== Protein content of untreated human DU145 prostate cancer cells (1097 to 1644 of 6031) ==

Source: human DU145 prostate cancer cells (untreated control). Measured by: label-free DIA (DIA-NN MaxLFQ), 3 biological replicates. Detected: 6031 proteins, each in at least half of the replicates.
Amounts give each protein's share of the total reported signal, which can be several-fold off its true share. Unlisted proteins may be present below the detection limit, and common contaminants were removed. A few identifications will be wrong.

SUGT1 [Q9Y2Z0]: 0.015%; ESYT2 [A0FGR8]: 0.015%; SMC2 [O95347]: 0.015%; SNRPA [P09012]: 0.015%; DNAJC9 [Q8WXX5]: 0.015%; VAV2 [P52735]: 0.015%; LAMP2 [P13473]: 0.015%; NUDC [Q9Y266]: 0.015%; MTAP [Q13126]: 0.015%; PCYT1A [P49585]: 0.015%; HCFC1 [P51610]: 0.015%; COPS4 [Q9BT78]: 0.015%; MTA2 [O94776]: 0.015%; PRKACA/PRKACB [P17612]: 0.015%; RBM25 [P49756]: 0.015%; AGPS [O00116]: 0.015%; CLUH [O75153]: 0.015%; CA2 [P00918]: 0.015%.
ATP6V1A [P38606]: 0.015%; TBCA [O75347]: 0.015%; CAP2 [P40123]: 0.015%; NDUFS1 [P28331]: 0.015%; BAG3 [O95817]: 0.015%; RCN1 [Q15293]: 0.015%; SCRN1 [Q12765]: 0.015%; HSPA4L [O95757]: 0.015%; PTPN1 [P18031]: 0.015%; SEC23IP [Q9Y6Y8]: 0.015%; CHORDC1 [Q9UHD1]: 0.014%; PPP2R5C/PPP2R5D [Q13362]: 0.014%; LETM1 [O95202]: 0.014%; DDX19A [Q9NUU7]: 0.014%; PGM1 [P36871]: 0.014%; CNDP2 [Q96KP4]: 0.014%; COX6C [P09669]: 0.014%; DRG1 [Q9Y295]: 0.014%.
AP3D1 [O14617]: 0.014%; UBTF [P17480]: 0.014%; SF3A3 [Q12874]: 0.014%; NEMF [O60524]: 0.014%; RAVER1 [Q8IY67]: 0.014%; ATP5ME [P56385]: 0.014%; ERBIN [Q96RT1]: 0.014%; SEC31A [O94979]: 0.014%; RPLP2 [P05387]: 0.014%; MPDU1 [O75352]: 0.014%; EXOSC6 [Q5RKV6]: 0.014%; PGAM5 [Q96HS1]: 0.014%; FBL [P22087]: 0.014%; EPS8L2 [Q9H6S3]: 0.014%; COPG1 [Q9Y678]: 0.014%; TARDBP [Q13148]: 0.014%; TCERG1 [O14776]: 0.014%; SMC1A [Q14683]: 0.014%.
GNL3 [Q9BVP2]: 0.014%; MGST3 [O14880]: 0.014%; NCBP1 [Q09161]: 0.014%; LYAR [Q9NX58]: 0.014%; EPDR1 [Q9UM22]: 0.014%; CAPZA2 [P47755]: 0.014%; CNOT1 [A5YKK6]: 0.014%; UCHL5 [Q9Y5K5]: 0.014%; PPAT [Q06203]: 0.014%; TTC1 [Q99614]: 0.014%; GALNT2 [Q10471]: 0.014%; FH [P07954]: 0.014%; UBAP2L [Q14157]: 0.014%; GAPVD1 [Q14C86]: 0.014%; SSBP1 [Q04837]: 0.014%; PDXK [O00764]: 0.014%; U2SURP [O15042]: 0.014%; DDX52 [Q9Y2R4]: 0.014%.
RAB14 [P61106]: 0.014%; PTPA [Q15257]: 0.014%; TIMM44 [O43615]: 0.014%; KYNU [Q16719]: 0.014%; GRHPR [Q9UBQ7]: 0.014%; EMC3 [Q9P0I2]: 0.014%; SNRPGP15/SNRPG [A8MWD9]: 0.014%; ISYNA1 [Q9NPH2]: 0.014%; CSNK2B [P67870]: 0.014%; NAGK [Q9UJ70]: 0.014%; ACSL3 [O95573]: 0.014%; DNAJC8 [O75937]: 0.014%; AP2A1 [O95782]: 0.014%; GNAI3 [P08754]: 0.014%; RPS24 [P62847]: 0.014%; RPS6KA3 [P51812]: 0.014%; SPR [P35270]: 0.014%; SUMO1 [P63165]: 0.014%.
NOC2L [Q9Y3T9]: 0.014%; FERMT2 [Q96AC1]: 0.014%; CPSF3 [Q9UKF6]: 0.014%; SH3BGRL3 [Q9H299]: 0.014%; LMAN1 [P49257]: 0.014%; MAP1LC3B2/MAP1LC3B [A6NCE7]: 0.014%; TRIP10 [Q15642]: 0.014%; HGS [O14964]: 0.014%; MTPN [P58546]: 0.014%; NSFL1C [Q9UNZ2]: 0.014%; DYNC1LI2 [O43237]: 0.014%; UBXN1 [Q04323]: 0.014%; SNX1 [Q13596]: 0.013%; CCT6B [Q92526]: 0.013%; RPS29 [P62273]: 0.013%; MLEC [Q14165]: 0.013%; PSMD9 [O00233]: 0.013%; GRSF1 [Q12849]: 0.013%.
AP1M1 [Q9BXS5]: 0.013%; TMCO1 [Q9UM00]: 0.013%; RDH11 [Q8TC12]: 0.013%; HSP90AB4P [Q58FF6]: 0.013%; CSRP1 [P21291]: 0.013%; NOP58 [Q9Y2X3]: 0.013%; NUP133 [Q8WUM0]: 0.013%; RAP1GDS1 [P52306]: 0.013%; HDAC2 [Q92769]: 0.013%; DDX47 [Q9H0S4]: 0.013%; NAPRT [Q6XQN6]: 0.013%; ABHD16A [O95870]: 0.013%; IPO9 [Q96P70]: 0.013%; TUT4 [Q5TAX3]: 0.013%; TUBB2A/TUBB2B [Q13885]: 0.013%; RIC8A [Q9NPQ8]: 0.013%; RAB21 [Q9UL25]: 0.013%; MYO1B [O43795]: 0.013%.
SNX2 [O60749]: 0.013%; PDLIM5 [Q96HC4]: 0.013%; ITGA5 [P08648]: 0.013%; FKBP5 [Q13451]: 0.013%; GRB2 [P62993]: 0.013%; MCMBP [Q9BTE3]: 0.013%; ARHGAP1 [Q07960]: 0.013%; ALDH7A1 [P49419]: 0.013%; ANLN [Q9NQW6]: 0.013%; PCMT1 [P22061]: 0.013%; OXCT1 [P55809]: 0.013%; PRPF6 [O94906]: 0.013%; DARS2 [Q6PI48]: 0.013%; NDRG3 [Q9UGV2]: 0.013%; RPRD1B [Q9NQG5]: 0.013%; RAB18 [Q9NP72]: 0.013%; AIFM1 [O95831]: 0.013%; SNX3 [O60493]: 0.013%.
SAE1 [Q9UBE0]: 0.013%; ADI1 [Q9BV57]: 0.013%; NUP37 [Q8NFH4]: 0.013%; MAPK1 [P28482]: 0.013%; XPO5 [Q9HAV4]: 0.013%; DDX27 [Q96GQ7]: 0.013%; CMIP [Q8IY22]: 0.013%; MGAT2 [Q10469]: 0.013%; PGM2 [Q96G03]: 0.013%; ASB9 [Q96DX5]: 0.013%; ARL3 [P36405]: 0.013%; GSTT1 [P30711]: 0.013%; CHMP1B [Q7LBR1]: 0.013%; IQGAP3 [Q86VI3]: 0.013%; SRP68 [Q9UHB9]: 0.013%; AFG3L2 [Q9Y4W6]: 0.013%; LSM7 [Q9UK45]: 0.013%; RPP30 [P78346]: 0.013%.
ATXN2L [Q8WWM7]: 0.013%; ACTC1 [P68032]: 0.013%; PMPCB [O75439]: 0.013%; PNPT1 [Q8TCS8]: 0.013%; PLS1 [Q14651]: 0.013%; DTYMK [P23919]: 0.013%; PMPCA [Q10713]: 0.013%; DAP3 [P51398]: 0.013%; GNB2 [P62879]: 0.013%; CIAPIN1 [Q6FI81]: 0.013%; PTTG1IP [P53801]: 0.013%; SNX6 [Q9UNH7]: 0.013%; GPAA1 [O43292]: 0.013%; FHL2 [Q14192]: 0.013%; OGDH [Q02218]: 0.013%; COPS2 [P61201]: 0.013%; AASDHPPT [Q9NRN7]: 0.013%; UNC45A [Q9H3U1]: 0.013%.
PTRH2 [Q9Y3E5]: 0.013%; CDC5L [Q99459]: 0.013%; MKI67 [P46013]: 0.013%; HDHD5 [Q9BXW7]: 0.013%; DNAJA3 [Q96EY1]: 0.013%; BAG6 [P46379]: 0.013%; ATP5F1D [P30049]: 0.013%; GGCT [O75223]: 0.013%; NELFCD [Q8IXH7]: 0.013%; RTN3 [O95197]: 0.013%; DDX24 [Q9GZR7]: 0.013%; RHEB [Q15382]: 0.012%; SNRNP200 [O75643]: 0.012%; VPS29 [Q9UBQ0]: 0.012%; ALCAM [Q13740]: 0.012%; GNPNAT1 [Q96EK6]: 0.012%; NNT [Q13423]: 0.012%; GNL1 [P36915]: 0.012%.
CNPY2 [Q9Y2B0]: 0.012%; AHCYL1/AHCYL2 [O43865]: 0.012%; PGRMC1 [O00264]: 0.012%; INF2 [Q27J81]: 0.012%; PCYOX1 [Q9UHG3]: 0.012%; LRRC47 [Q8N1G4]: 0.012%; CTBP2 [P56545]: 0.012%; ACSL4 [O60488]: 0.012%; PPP4R1 [Q8TF05]: 0.012%; VAPB [O95292]: 0.012%; NLN [Q9BYT8]: 0.012%; MISP [Q8IVT2]: 0.012%; DLG1 [Q12959]: 0.012%; PFDN2 [Q9UHV9]: 0.012%; SLC16A3 [O15427]: 0.012%; COPE [O14579]: 0.012%; PRKAA1 [Q13131]: 0.012%; SRSF11 [Q05519]: 0.012%.
SMAD3/SMAD2 [P84022]: 0.012%; CRK [P46108]: 0.012%; POR [P16435]: 0.012%; RAD21 [O60216]: 0.012%; TCOF1 [Q13428]: 0.012%; SAP18 [O00422]: 0.012%; SUPT5H [O00267]: 0.012%; ITGA6 [P23229]: 0.012%; PSMF1 [Q92530]: 0.012%; UBE2Z [Q9H832]: 0.012%; DDX18 [Q9NVP1]: 0.012%; EDIL3 [O43854]: 0.012%; KDM1A [O60341]: 0.012%; CZIB [Q9NWV4]: 0.012%; DHFR [P00374]: 0.012%; CLIC4 [Q9Y696]: 0.012%; MRPS23 [Q9Y3D9]: 0.012%; SRP72 [O76094]: 0.012%.
PELP1 [Q8IZL8]: 0.012%; TNPO3 [Q9Y5L0]: 0.012%; NIT1 [Q86X76]: 0.012%; RAB5C [P51148]: 0.012%; FMNL1 [O95466]: 0.012%; GSTM1 [P09488]: 0.012%; NUP210 [Q8TEM1]: 0.012%; SLC25A1 [P53007]: 0.012%; USP7 [Q93009]: 0.012%; WDR18 [Q9BV38]: 0.012%; TMEM165 [Q9HC07]: 0.012%; PPP3CA [Q08209]: 0.012%; ACTL6A [O96019]: 0.012%; NDUFA4 [O00483]: 0.012%; BANF1 [O75531]: 0.012%; UQCRFS1 [P47985]: 0.012%; HUWE1 [Q7Z6Z7]: 0.012%; DIABLO [Q9NR28]: 0.012%.
NAE1 [Q13564]: 0.012%; PYM1 [Q9BRP8]: 0.012%; NUP188 [Q5SRE5]: 0.012%; DCTN1 [Q14203]: 0.012%; LACTB2 [Q53H82]: 0.012%; NUMA1 [Q14980]: 0.012%; PFDN1 [O60925]: 0.012%; SNX27 [Q96L92]: 0.012%; QTRT1 [Q9BXR0]: 0.012%; NUP153 [P49790]: 0.012%; COASY [Q13057]: 0.012%; HEATR1 [Q9H583]: 0.012%; TMX2 [Q9Y320]: 0.012%; USP10 [Q14694]: 0.012%; BROX [Q5VW32]: 0.012%; CBFB [Q13951]: 0.012%; VASP [P50552]: 0.012%; SF3A1 [Q15459]: 0.012%.
PTBP3 [O95758]: 0.012%; EPHA2 [P29317]: 0.012%; CAB39 [Q9Y376]: 0.012%; HSPA2 [P54652]: 0.012%; COLGALT1 [Q8NBJ5]: 0.012%; HSPBP1 [Q9NZL4]: 0.012%; S100A16 [Q96FQ6]: 0.012%; P4HA1 [P13674]: 0.011%; CALM1/CALM2/CALM3 [P0DP23]: 0.011%; RBM12 [Q9NTZ6]: 0.011%; ATP6V1C1 [P21283]: 0.011%; AK6 [Q9Y3D8]: 0.011%; CHD1L [Q86WJ1]: 0.011%; POLR1C [O15160]: 0.011%; PIGK [Q92643]: 0.011%; PDAP1 [Q13442]: 0.011%; ZC3HAV1 [Q7Z2W4]: 0.011%; DUSP23 [Q9BVJ7]: 0.011%.
SMARCD2 [Q92925]: 0.011%; L2HGDH [Q9H9P8]: 0.011%; HTATIP2 [Q9BUP3]: 0.011%; ADRM1 [Q16186]: 0.011%; RPL32 [P62910]: 0.011%; BLM [P54132]: 0.011%; MANF [P55145]: 0.011%; PPP2R5D [Q14738]: 0.011%; NUDCD1 [Q96RS6]: 0.011%; DTD1 [Q8TEA8]: 0.011%; LSM6 [P62312]: 0.011%; CUL1 [Q13616]: 0.011%; SNRNP40 [Q96DI7]: 0.011%; BCAP31 [P51572]: 0.011%; AFDN [P55196]: 0.011%; MRPL13 [Q9BYD1]: 0.011%; TM9SF2 [Q99805]: 0.011%; NCAPG [Q9BPX3]: 0.011%.
LPP [Q93052]: 0.011%; PPP4C [P60510]: 0.011%; DCPS [Q96C86]: 0.011%; DDX46 [Q7L014]: 0.011%; PCK2 [Q16822]: 0.011%; KIFBP [Q96EK5]: 0.011%; GPD2 [P43304]: 0.011%; BPNT1 [O95861]: 0.011%; CYB5B [O43169]: 0.011%; MYEF2 [Q9P2K5]: 0.011%; DECR1 [Q16698]: 0.011%; RPL36AL [Q969Q0]: 0.011%; GPS1 [Q13098]: 0.011%; PPP2R2A [P63151]: 0.011%; ELP3 [Q9H9T3]: 0.011%; CIRBP [Q14011]: 0.011%; QDPR [P09417]: 0.011%; CBX3 [Q13185]: 0.011%.
LMF2 [Q9BU23]: 0.011%; MTDH [Q86UE4]: 0.011%; THOC2 [Q8NI27]: 0.011%; MFSD10 [Q14728]: 0.011%; ABCF3 [Q9NUQ8]: 0.011%; POLDIP2 [Q9Y2S7]: 0.011%; RPA2 [P15927]: 0.011%; SEC62 [Q99442]: 0.011%; PREP [P48147]: 0.011%; VKORC1L1 [Q8N0U8]: 0.011%; NAA25 [Q14CX7]: 0.011%; NCAPD2 [Q15021]: 0.011%; MMS19 [Q96T76]: 0.011%; UBE2C [O00762]: 0.011%; NUP54 [Q7Z3B4]: 0.011%; RPRD1A [Q96P16]: 0.011%; RAD23A [P54725]: 0.011%; NAA50 [Q9GZZ1]: 0.011%.
MRPS2 [Q9Y399]: 0.011%; NFKB2 [Q00653]: 0.011%; RPL39/RPL39P5 [P62891]: 0.011%; PPME1 [Q9Y570]: 0.011%; CYP51A1 [Q16850]: 0.011%; DHX36 [Q9H2U1]: 0.011%; SON [P18583]: 0.011%; ILKAP [Q9H0C8]: 0.011%; DCTN3 [O75935]: 0.011%; EMC1 [Q8N766]: 0.011%; RER1 [O15258]: 0.011%; ZC3H15 [Q8WU90]: 0.011%; CARM1 [Q86X55]: 0.011%; CTNNBL1 [Q8WYA6]: 0.011%; BTAF1 [O14981]: 0.011%; PBK [Q96KB5]: 0.011%; GNA11 [P29992]: 0.011%; RACGAP1 [Q9H0H5]: 0.011%.
MAPK3 [P27361]: 0.011%; MRPS9 [P82933]: 0.011%; SHMT1 [P34896]: 0.011%; FRYL [O94915]: 0.011%; TP53I3 [Q53FA7]: 0.011%; CDK11B [P21127]: 0.011%; CIAO1 [O76071]: 0.011%; NCLN [Q969V3]: 0.011%; UBA3 [Q8TBC4]: 0.011%; NHERF1 [O14745]: 0.011%; GMPPB [Q9Y5P6]: 0.011%; UBE2E1/UBE2E3/UBE2E2 [P51965]: 0.011%; BYSL [Q13895]: 0.011%; MVD [P53602]: 0.011%; PDLIM2 [Q96JY6]: 0.011%; XRN2 [Q9H0D6]: 0.011%; SUGP2 [Q8IX01]: 0.011%; EIF1AY/EIF1AX [O14602]: 0.011%.
HSD17B12 [Q53GQ0]: 0.011%; SH3KBP1 [Q96B97]: 0.011%; LPCAT1 [Q8NF37]: 0.011%; AKR1C3 [P42330]: 0.011%; STK26/STK24 [Q9P289]: 0.011%; CSNK2A2 [P19784]: 0.01%; SPCS2 [Q15005]: 0.01%; NMES1 [Q9C002]: 0.01%; AK3 [Q9UIJ7]: 0.01%; CHP1 [Q99653]: 0.01%; SLC25A10 [Q9UBX3]: 0.01%; GSPT2 [Q8IYD1]: 0.01%; KPNA4 [O00629]: 0.01%; EBNA1BP2 [Q99848]: 0.01%; UBR4 [Q5T4S7]: 0.01%; VTA1 [Q9NP79]: 0.01%; CALB2 [P22676]: 0.01%; GNG12 [Q9UBI6]: 0.01%.
NUDT3 [O95989]: 0.01%; NDUFS8 [O00217]: 0.01%; SERPINB1 [P30740]: 0.01%; ADPGK [Q9BRR6]: 0.01%; SAFB2 [Q14151]: 0.01%; SF3B6 [Q9Y3B4]: 0.01%; NIT2 [Q9NQR4]: 0.01%; AP1B1 [Q10567]: 0.01%; FNDC3A [Q9Y2H6]: 0.01%; RNMT [O43148]: 0.01%; THOP1 [P52888]: 0.01%; CDK2 [P24941]: 0.01%; NUP160 [Q12769]: 0.01%; UBE2T [Q9NPD8]: 0.01%; MFF [Q9GZY8]: 0.01%; XPO7 [Q9UIA9]: 0.01%; PES1 [O00541]: 0.01%; PHF5A [Q7RTV0]: 0.01%.
SHC1 [P29353]: 0.01%; SH3BGRL [O75368]: 0.01%; FAM98B [Q52LJ0]: 0.01%; SPCS3 [P61009]: 0.01%; BCAR1 [P56945]: 0.01%; TKFC [Q3LXA3]: 0.01%; SF3B4 [Q15427]: 0.01%; TMEM245 [Q9H330]: 0.01%; EIF2AK2 [P19525]: 0.01%; NCK1 [P16333]: 0.01%; NOB1 [Q9ULX3]: 0.01%; RPL7L1 [Q6DKI1]: 0.01%; SRPRB [Q9Y5M8]: 0.01%; ACACA [Q13085]: 0.01%; MEMO1 [Q9Y316]: 0.01%; PSME2 [Q9UL46]: 0.01%; SRSF4 [Q08170]: 0.01%; CSK [P41240]: 0.01%.
UTP4 [Q969X6]: 0.01%; ANKFY1 [Q9P2R3]: 0.01%; BLVRB [P30043]: 0.01%; GSTM3 [P21266]: 0.01%; RFC2 [P35250]: 0.01%; METTL1 [Q9UBP6]: 0.01%; IKBIP [Q70UQ0]: 0.0099%; GNS [P15586]: 0.0099%; COX7A2 [P14406]: 0.0099%; AAAS [Q9NRG9]: 0.0099%; TXLNA [P40222]: 0.0099%; PIP4K2C [Q8TBX8]: 0.0099%; ATP6V1E1 [P36543]: 0.0099%; ZMPSTE24 [O75844]: 0.0099%; GFUS [Q13630]: 0.0099%; TMX3 [Q96JJ7]: 0.0099%; LMO7 [Q8WWI1]: 0.0099%; PPP6C [O00743]: 0.0099%.
OGT [O15294]: 0.0098%; SLC7A5 [Q01650]: 0.0098%; IRF3 [Q14653]: 0.0098%; PRORP [O15091]: 0.0098%; DNAJC2 [Q99543]: 0.0098%; CNTNAP1 [P78357]: 0.0098%; UCHL3 [P15374]: 0.0098%; CXADR [P78310]: 0.0098%; EXOSC9 [Q06265]: 0.0098%; HNRNPH2 [P55795]: 0.0098%; ARHGEF7 [Q14155]: 0.0098%; PDCD5 [O14737]: 0.0098%; UMPS [P11172]: 0.0098%; SEC61B [P60468]: 0.0098%; UBAP2 [Q5T6F2]: 0.0098%; HSD17B11 [Q8NBQ5]: 0.0097%; AIFM2 [Q9BRQ8]: 0.0097%; NCBP2 [P52298]: 0.0097%.
MYO1E [Q12965]: 0.0097%; RCN2 [Q14257]: 0.0097%; PSMG2 [Q969U7]: 0.0097%; APP [P05067]: 0.0097%; CDK9 [P50750]: 0.0097%; PTK2 [Q05397]: 0.0097%; EML4 [Q9HC35]: 0.0097%; ELOVL5 [Q9NYP7]: 0.0097%; CCAR1 [Q8IX12]: 0.0097%; SLC25A13 [Q9UJS0]: 0.0097%; PBDC1 [Q9BVG4]: 0.0097%; PPP6R3 [Q5H9R7]: 0.0097%; ENAH [Q8N8S7]: 0.0096%; GIPC1 [O14908]: 0.0096%; COPS6 [Q7L5N1]: 0.0096%; GDI1 [P31150]: 0.0096%; PITRM1 [Q5JRX3]: 0.0096%; MRPS28 [Q9Y2Q9]: 0.0096%.
ELP1 [O95163]: 0.0096%; HAT1 [O14929]: 0.0096%; PREB [Q9HCU5]: 0.0096%; CD47 [Q08722]: 0.0096%; LUC7L3 [O95232]: 0.0095%; ITPR3 [Q14573]: 0.0095%; PWP2 [Q15269]: 0.0095%; SRSF10 [O75494]: 0.0095%; CAMK2D [Q13557]: 0.0095%; CDC73 [Q6P1J9]: 0.0095%; EXOSC10 [Q01780]: 0.0095%; MMP14 [P50281]: 0.0095%; SUPT6H [Q7KZ85]: 0.0095%; FBXO2 [Q9UK22]: 0.0094%; HSPA13 [P48723]: 0.0094%; HLA-H/HLA-A/HLA-C [P01893]: 0.0094%; RRP12 [Q5JTH9]: 0.0094%; LRRC20 [Q8TCA0]: 0.0094%.
SEC63 [Q9UGP8]: 0.0094%; PALM2AKAP2 [Q9Y2D5]: 0.0094%; OXSR1 [O95747]: 0.0094%; ALAD [P13716]: 0.0094%; PLD3 [Q8IV08]: 0.0094%; DHX30 [Q7L2E3]: 0.0093%; RBM4 [Q9BWF3]: 0.0093%; ETHE1 [O95571]: 0.0093%; TRAF2 [Q12933]: 0.0093%; NDUFA5 [Q16718]: 0.0093%; NUDT2 [P50583]: 0.0093%; GHITM [Q9H3K2]: 0.0093%; CAST [P20810]: 0.0093%; SRSF5 [Q13243]: 0.0093%; PPT1 [P50897]: 0.0093%; SUCLG1 [P53597]: 0.0093%; EXOSC3 [Q9NQT5]: 0.0093%; MBOAT7 [Q96N66]: 0.0093%.
RAB8A [P61006]: 0.0093%; TOMM70 [O94826]: 0.0093%; CMBL [Q96DG6]: 0.0092%; VMP1 [Q96GC9]: 0.0092%; EIF2B3 [Q9NR50]: 0.0092%; RANBP2 [P49792]: 0.0092%; PIR [O00625]: 0.0092%; VRK1 [Q99986]: 0.0092%; PDS5A [Q29RF7]: 0.0092%; TBRG4 [Q969Z0]: 0.0092%; SEC22B [O75396]: 0.0092%; RBM8A [Q9Y5S9]: 0.0092%; CUL3 [Q13618]: 0.0092%; TMEM214 [Q6NUQ4]: 0.0092%; TIPRL [O75663]: 0.0091%; UCK2 [Q9BZX2]: 0.0091%; ATAD3A [Q9NVI7]: 0.0091%; NIPSNAP3A [Q9UFN0]: 0.0091%.
CTSL [P07711]: 0.0091%; RRBP1 [Q9P2E9]: 0.0091%; RHOG [P84095]: 0.0091%; CFAP20 [Q9Y6A4]: 0.0091%; ERLIN1 [O75477]: 0.0091%; ACOT1 [Q86TX2]: 0.009%; PDE12 [Q6L8Q7]: 0.009%; MAN2A1 [Q16706]: 0.009%.